== BT_4508 SEC-C motif-containing protein in Bacteroides thetaiotaomicron ==

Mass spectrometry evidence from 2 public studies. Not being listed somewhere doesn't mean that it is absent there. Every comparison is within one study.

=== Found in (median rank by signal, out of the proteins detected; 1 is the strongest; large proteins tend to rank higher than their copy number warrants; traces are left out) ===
cultured cells; #1300 of 2200 (1 study)

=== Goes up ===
Bacteroides thetaiotaomicron VPI-5482 cultures in minimal medium; egg-white protein vs glucose as sole carbon source: 2.9× (n=3)
Bacteroides thetaiotaomicron VPI-5482 cultures in minimal medium; mucin vs glucose as sole carbon source: 3.1× (n=3)
Bacteroides thetaiotaomicron VPI-5482 cultures in minimal medium; soy protein vs glucose as sole carbon source: 2.8× (n=3)
whole cells of Bacteroides thetaiotaomicron VPI-5482; rokA deletion in ppGpp0 background vs ppGpp0 alone: 1.8× (n=6)